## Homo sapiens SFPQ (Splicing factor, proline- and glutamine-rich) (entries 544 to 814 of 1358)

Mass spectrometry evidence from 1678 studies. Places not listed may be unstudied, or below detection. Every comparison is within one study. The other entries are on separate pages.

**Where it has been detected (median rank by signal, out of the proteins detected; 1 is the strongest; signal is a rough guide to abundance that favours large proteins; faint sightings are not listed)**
- intracellular in epithelial cells (Pseudomonas aeruginosa with Homo sapiens) | #250 of 4200 (1 study)
- iPSC-derived endothelial cells | #320 of 6700 (1 study)
- NUGC cells | #180 of 2200 (1 study)
- head and neck squamous cell carcinoma tumor | #370 of 9200 (1 study)
- kidney tubulointerstitium | #320 of 6800 (1 study)
- cerebellum | #240 of 3700 (4 studies, 170 to 380)
- air-liquid interface bronchial epithelial cultures (Homo sapiens with Rhinovirus C) | #170 of 1900 (1 study)
- CFPAC-1 cells | #180 of 2200 (2 studies, 150 to 220)
- SCC-25 cells | #220 of 3300 (1 study)
- leukemic stem/progenitor cells | #350 of 7800 (1 study)
- keratinocytes | #250 of 4100 (6 studies, 140 to 400)
- ovarian clear cell carcinoma cells | #310 of 6100 (1 study)
- iPSC-derived neural stem cells (Homo sapiens with Dengue virus) | #150 of 1500 (1 study)
- C3A cells | #240 of 3400 (1 study)
- ileum | #240 of 3500 (1 study)
- iPSC-derived neural stem cells | #160 of 1500 (1 study)
- aortic endothelial cells | #320 of 6100 (2 studies, 310 to 320)
- testicular peritubular cells | #200 of 2600 (2 studies, 200 to 210)
- iPSC-derived neural stem cells (Homo sapiens with Zika virus) | #160 of 1500 (1 study)
- AsPC-1 cells | #260 of 4000 (3 studies, 220 to 360)
- MRC-5 cells (Homo sapiens with Simian adenovirus Y25 with Severe acute respiratory syndrome coronavirus 2) | #310 of 5900 (1 study)
- cerebellar white matter | #120 of 890 (1 study)
- medial ganglionic eminence | #110 of 760 (1 study)
- retina | #260 of 4100 (2 studies, 200 to 320)
- iPSC-derived retinal pigment epithelium | #360 of 7600 (1 study)
- K029A cells | #330 of 6600 (1 study)
- THP-1 macrophages | #230 of 3200 (11 studies, middle half 120 to 380)
- RD cells (Homo sapiens with Enterovirus A71) | #210 of 2600 (1 study)
- bladder cancer cell lines | #290 of 4900 (1 study)
- OCI-AML3 cells | #270 of 4300 (3 studies, 130 to 320)
- pancreas | #210 of 2600 (7 studies, 110 to 270)
- lateral ganglionic eminence | #120 of 770 (1 study)
- pancreatic tumor | #300 of 5100 (4 studies, 180 to 410)
- subplate | #120 of 830 (1 study)
- Caco-2 cells | #280 of 4500 (7 studies, 59 to 610)
- lung microvascular endothelial cells | #280 of 4600 (1 study)
- pancreatic ductal adenocarcinoma cells | #160 of 1400 (1 study)
- SK-BR-3 cells | #310 of 5600 (3 studies, 260 to 770)
- vertebra | #320 of 5700 (1 study)
- CD8+ T cell clones | #220 of 2800 (1 study)
- coronary artery endothelial cells | #260 of 3900 (4 studies, 130 to 410)
- bile duct | #220 of 2800 (2 studies, 120 to 320)
- pelvis | #310 of 5400 (1 study)
- colorectal cancer organoids | #290 of 4600 (4 studies, 210 to 440)
- adipose tissue mast cells | #230 of 3000 (1 study)
- iPSC-derived midbrain dopaminergic neurons | #350 of 6800 (2 studies, 250 to 460)
- prostate | #220 of 2500 (5 studies, 110 to 600)
- colon goblet cells | #350 of 6800 (1 study)
- mature monocyte-derived dendritic cells (Homo sapiens with human herpesvirus 2) | #270 of 3800 (1 study)
- RCC4 cells | #340 of 6300 (1 study)
- nasal mucosa | #210 of 2400 (2 studies, 94 to 330)
- foreskin fibroblasts | #240 of 3000 (3 studies, 160 to 300)
- stem cell-derived cardiomyocyte aggregates | #270 of 4000 (1 study)
- blood outgrowth endothelial cells | #400 of 8300 (1 study)
- CaOV3 cells | #310 of 5000 (1 study)
- trophoblast stem cells | #290 of 4400 (1 study)
- UMRC-2 cells | #220 of 2400 (1 study)
- myoblasts (Homo sapiens with Zika virus) | #250 of 3300 (1 study)
- bronchial epithelial cells | #270 of 3700 (3 studies, 200 to 280)
- articular chondrocytes | #290 of 4000 (2 studies, 190 to 380)
- pancreatic tumor epithelium | #260 of 3200 (1 study)
- MKN cells | #220 of 2200 (1 study)
- PL45 cells | #230 of 2500 (1 study)
- SW1463 cells | #430 of 8600 (1 study)
- skin mast cells | #250 of 2900 (1 study)
- EGI-1 cells | #360 of 5800 (1 study)
- myotubes | #240 of 2500 (3 studies, 230 to 480)
- Purkinje cells | #270 of 3400 (1 study)
- Panc 10.05 cells | #350 of 5500 (1 study)
- synovial membrane | #390 of 7000 (1 study)
- HEK293A cells | #320 of 4400 (1 study)
- lung alveoli | #200 of 1700 (1 study)
- SUIT-2.028 cells | #200 of 1700 (1 study)
- SNU-387 cells | #380 of 6300 (2 studies, 310 to 440)
- PANC-1 and stellate cell co-culture | #220 of 2200 (1 study)
- HBLAK cells | #240 of 2400 (1 study)
- neutrophils | #260 of 3100 (4 studies, 260 to 400)
- THP-1 macrophages (Homo sapiens with Vaccinia virus) | #410 of 7200 (1 study)
- VM-Cub-1 cells | #240 of 2400 (1 study)
- entorhinal cortex | #340 of 4800 (1 study)
- bone marrow mesenchymal progenitor cells | #280 of 3500 (1 study)
- Patu-T cells | #250 of 2800 (1 study)
- C-33 A cells | #180 of 1400 (1 study)
- mature monocyte-derived dendritic cells | #300 of 3800 (1 study)
- iPSC-derived macrophages | #330 of 4500 (4 studies, 130 to 890)
- colorectal adenoma | #350 of 5200 (2 studies, 320 to 390)
- enteroids | #390 of 6300 (1 study)
- internal thoracic artery endothelial cells | #270 of 3000 (1 study)
- kidney cortex | #280 of 3100 (3 studies, 260 to 430)
- skin fibroblasts | #310 of 3900 (10 studies, middle half 190 to 380)
- epidermis of skin equivalent | #300 of 3700 (1 study)
- SQ20B cells | #280 of 3200 (1 study)
- BEAS-2B cells | #250 of 2500 (3 studies, 92 to 300)
- cancer-associated fibroblasts | #410 of 6700 (2 studies, 390 to 430)
- decidua | #220 of 1900 (1 study)
- colorectal tumor | #320 of 4000 (5 studies, 180 to 500)
- anterior lens capsule | #370 of 5500 (1 study)
- colon mucosa | #310 of 3700 (4 studies, 220 to 400)
- dorsal subventricular zone | #140 of 770 (1 study)
- SiHa cells | #190 of 1400 (1 study)
- 786-O cells | #210 of 1600 (3 studies, 140 to 220)
- distal colon | #200 of 1600 (1 study)
- patient-derived tumoroids | #420 of 6600 (1 study)
- monocyte-derived mature dendritic cells | #320 of 3900 (1 study)
- monocyte-derived dendritic cells | #240 of 2100 (1 study)
- monocyte-derived mature dendritic cells (Homo sapiens with Human alphaherpesvirus 2) | #320 of 3900 (1 study)
- epithelium overlying fibroblastic foci | #260 of 2500 (1 study)
- lung | #290 of 3100 (11 studies, middle half 190 to 490)
- cartilage chondrocytes | #290 of 3100 (1 study)
- bone marrow-derived mesenchymal stromal cells | #130 of 650 (1 study)
- SGBS preadipocytes | #270 of 2600 (1 study)
- HFFF-TERT fibroblasts (Homo sapiens with human cytomegalovirus) | #400 of 5800 (1 study)
- alveolar type 2 epithelial cells | #270 of 2600 (1 study)
- HCC38 cells | #160 of 960 (1 study)
- IMR-90 cells | #460 of 7500 (1 study)
- mature monocyte-derived dendritic cells (Homo sapiens with human herpesvirus 1) | #320 of 3800 (1 study)
- breast lobules | #160 of 900 (1 study)
- epidermis | #240 of 2100 (4 studies, 71 to 360)
- pancreatic ductal adenocarcinoma xenograft (Homo sapiens with Mus musculus) | #280 of 2800 (1 study)
- spinal cord | #150 of 820 (1 study)
- SW1710 cells | #270 of 2500 (1 study)
- HCA2 fibroblasts | #240 of 2000 (1 study)
- proximal colon | #210 of 1600 (1 study)
- paraganglioma | #320 of 3500 (1 study)
- glomerulus | #220 of 1600 (6 studies, 170 to 610)
- meibomian gland carcinoma cells | #330 of 3800 (1 study)
- monocyte-derived mature dendritic cells (Homo sapiens with Human alphaherpesvirus 1) | #340 of 3900 (1 study)
- SCC61 cells | #310 of 3300 (1 study)
- esophageal epithelium | #270 of 2500 (1 study)
- circulating osteoprogenitor cells | #290 of 2900 (1 study)
- myoblasts | #280 of 2700 (2 studies, 280 to 290)
- glomeruli | #190 of 1200 (4 studies, 140 to 240)
- gingival epithelial cells | #180 of 1100 (1 study)
- skeletal muscle myotubes | #320 of 3400 (2 studies, 140 to 500)
- rectal cancer | #350 of 4000 (1 study)
- HFE cells | #230 of 1700 (1 study)
- synovial fibroblasts | #360 of 4100 (2 studies, 300 to 410)
- pleura | #420 of 5500 (1 study)
- NCM460 cells | #210 of 1300 (1 study)
- intrahepatic cholangiocarcinoma cell lines | #290 of 2700 (1 study)
- tonsil | #340 of 3600 (2 studies, 300 to 380)
- BT40 cells | #390 of 4600 (1 study)
- esophagus | #300 of 2800 (6 studies, 84 to 340)
- blood neutrophils | #340 of 3500 (10 studies, middle half 270 to 490)
- MRC-5 cells | #340 of 3500 (3 studies, 220 to 390)
- dermal fibroblasts | #420 of 5300 (10 studies, middle half 330 to 520)
- cerebellar cortex | #200 of 1100 (2 studies, 110 to 280)
- NCH82 cells | #300 of 2600 (1 study)
- H1299 cells | #500 of 7300 (3 studies, 400 to 1300)
- tumor-associated macrophages | #400 of 4700 (2 studies, 130 to 680)
- meningioma | #240 of 1600 (2 studies, 230 to 250)
- microglia | #510 of 7200 (1 study)
- jejunal enteroids | #490 of 6700 (1 study)
- mature scar | #230 of 1400 (1 study)
- perirhinal cortex | #420 of 4900 (1 study)
- RT-112 cells | #310 of 2600 (2 studies, 71 to 540)
- trophectoderm stem cells | #330 of 3000 (1 study)
- pelvis bone marrow | #450 of 5500 (1 study)
- cholangiocytes | #540 of 7500 (1 study)
- neural retina | #180 of 810 (1 study)
- skull | #400 of 4200 (2 studies, 310 to 490)
- SCaBER cells | #460 of 5400 (1 study)
- terminal ileum | #240 of 1500 (1 study)
- organotypic epidermis | #510 of 6700 (1 study)
- exocrine pancreas | #480 of 5800 (2 studies, 230 to 720)
- kidney stone | #130 of 400 (1 study)
- CHME3 cells | #390 of 3800 (1 study)
- HGEK-16 gingival keratinocytes (Homo sapiens with Aggregatibacter actinomycetemcomitans) | #370 of 3300 (1 study)
- HGEK-16 gingival keratinocytes (Homo sapiens with Aggregatibacter aphrophilus) | #370 of 3300 (1 study)
- menstrual blood-derived mesenchymal stem cells | #240 of 1300 (1 study)
- GSC456 glioblastoma stem cells | #550 of 7000 (1 study)
- HGEK-16 gingival keratinocytes | #370 of 3100 (1 study)
- bone marrow mesenchymal stromal cells | #460 of 4800 (2 studies, 380 to 540)
- HGEK-16 gingival keratinocytes (Homo sapiens with Aggregatibacter aphrophilus with Aggregatibacter actinomycetemcomitans) | #380 of 3300 (1 study)
- adrenal gland | #540 of 6300 (3 studies, 87 to 640)
- white blood cells | #310 of 2100 (2 studies, 300 to 320)
- ovary | #410 of 3600 (2 studies, 170 to 640)
- glioblastoma tumor | #380 of 3100 (1 study)
- HCC1937 cells | #440 of 4100 (1 study)
- B-ALL cells | #290 of 1800 (1 study)
- ReN-derived astrocytes | #330 of 2300 (1 study)
- lymph node | #310 of 2000 (1 study)
- MDA-MB-231-LM2 cells | #520 of 5600 (1 study)
- intestinal organoids | #240 of 1200 (2 studies, 180 to 300)
- right atrium | #510 of 5200 (2 studies, 310 to 710)
- cortex-derived Silk-Ovarioids | #170 of 580 (1 study)
- CD4+ CAR-T cells | #500 of 5100 (1 study)
- LX-2 cells | #610 of 7300 (2 studies, 100 to 1100)
- skin organoid epidermis | #600 of 7100 (1 study)
- QH cells | #430 of 3500 (1 study)
- CA1 region of hippocampus | #530 of 5300 (1 study)
- lymphoma cell lines | #690 of 9100 (1 study)
- UPMD2 cells | #410 of 3200 (1 study)
- breast | #360 of 2300 (6 studies, 170 to 630)
- stratum corneum | #450 of 3500 (1 study)
- fibroblastic foci | #340 of 2000 (2 studies, 210 to 470)
- cerebral cortex | #510 of 4600 (6 studies, 70 to 1000)
- middle temporal gyrus | #430 of 3200 (1 study)
- gingival fibroblasts (Homo sapiens with Human alphaherpesvirus 1) | #550 of 5200 (1 study)
- duodenum | #280 of 1300 (2 studies, 160 to 390)
- monocyte-derived macrophages | #480 of 3900 (10 studies, middle half 370 to 520)
- jejunal enterocytes | #600 of 6200 (1 study)
- myocardium | #410 of 2800 (1 study)
- intestine | #380 of 2400 (2 studies, 160 to 590)
- uterine fluid | #380 of 2400 (1 study)
- urinary bladder | #430 of 3100 (2 studies, 100 to 760)
- sensorimotor cortex | #450 of 3200 (1 study)
- occipital cortex | #490 of 3800 (1 study)
- 3D intestinal model | #260 of 1100 (1 study)
- tubulointerstitium | #290 of 1300 (1 study)
- skull bone marrow | #540 of 4300 (1 study)
- liver spheroids | #510 of 3700 (2 studies, 430 to 580)
- chorionic villi | #280 of 1100 (2 studies, 130 to 440)
- iPSC-derived microglia | #580 of 4800 (4 studies, 370 to 730)
- pancreatic stroma | #380 of 2000 (1 study)
- pancreatic stellate cells | #430 of 2600 (2 studies, 240 to 620)
- medulla-derived Silk-Ovarioids | #200 of 580 (1 study)
- skin | #470 of 3200 (12 studies, middle half 340 to 620)
- sonicate fluid | #440 of 2700 (1 study)
- ileal surface epithelium | #280 of 1100 (1 study)
- 3D intestinal model (Homo sapiens with Entamoeba histolytica) | #300 of 1200 (1 study)
- cytotrophoblast progenitor cells | #460 of 2900 (1 study)
- WI-38 cells | #430 of 2500 (1 study)
- gastric tumor tissue immune cells | #340 of 1600 (1 study)
- cardiac fibroblasts | #480 of 3200 (2 studies, 310 to 650)
- blastocyst | #650 of 5800 (1 study)
- brain | #590 of 4700 (5 studies, 210 to 1600)
- MDA-MB-415 cells | #550 of 4000 (1 study)
- placenta barrier model | #720 of 7000 (1 study)
- embryo | #300 of 1200 (1 study)
- femoral artery | #530 of 3600 (1 study)
- cardiac microtissue | #500 of 3300 (1 study)
- cultured breast cell line | #740 of 6900 (1 study)
- vertebra bone marrow | #650 of 5400 (1 study)
- HepaRG cells | #420 of 2200 (3 studies, 260 to 440)
- cultured adipocytes | #700 of 6000 (1 study)
- kidney | #470 of 2700 (10 studies, middle half 210 to 600)
- trigeminal ganglion | #430 of 2300 (1 study)
- dental pulp | #270 of 870 (1 study)
- hippocampus | #590 of 4100 (4 studies, 410 to 1100)
- alveoli | #340 of 1400 (1 study)
- jejunal mucosa | #750 of 6400 (1 study)
- brown adipocytes | #520 of 3100 (1 study)
- upper respiratory tract swabs (Homo sapiens with Severe acute respiratory syndrome coronavirus 2) | #330 of 1200 (1 study)
- olfactory mucosa | #550 of 3300 (1 study)
- premotor cortex | #580 of 3700 (1 study)
- coronary artery smooth muscle cells | #580 of 3600 (2 studies, 520 to 630)
- liver | #660 of 4700 (21 studies, middle half 530 to 780)
- frontal cortex | #580 of 3500 (6 studies, 380 to 1100)
- pancreatic cancer cell lines | #580 of 3500 (1 study)
- motor cortex | #540 of 3000 (1 study)
- gingiva | #370 of 1400 (1 study)
- right atrial appendage | #620 of 3900 (1 study)
- thrombus | #480 of 2300 (1 study)
- intestinal epithelial cell monolayers | #750 of 5500 (1 study)
- thyroid | #450 of 1900 (3 studies, 370 to 700)
- intestinal organoid monolayers (Homo sapiens with microbial community) | #820 of 6300 (1 study)
- Tig120 fibroblasts | #600 of 3500 (1 study)
- differentiated neural progenitor cells | #800 of 5900 (1 study)
- mammary xenograft tumor (Homo sapiens with Mus musculus) | #940 of 8100 (1 study)
- meninges | #560 of 2800 (2 studies, 490 to 620)
- parietal cortex | #640 of 3700 (1 study)
- olfactory bulb | #580 of 3000 (2 studies, 400 to 770)
- thoracic aorta | #880 of 6800 (1 study)
- WM989-A6-G3 cells | #180 of 280 (1 study)
- hepatocytes | #660 of 3500 (7 studies, 420 to 1000)
- temporal lobe | #700 of 3800 (1 study)
- myospheres | #570 of 2500 (1 study)
- left atrium | #850 of 5300 (1 study)
- colon submucosa/wall | #640 of 3000 (1 study)
- hepatocyte spheroids | #660 of 3200 (3 studies, 660 to 700)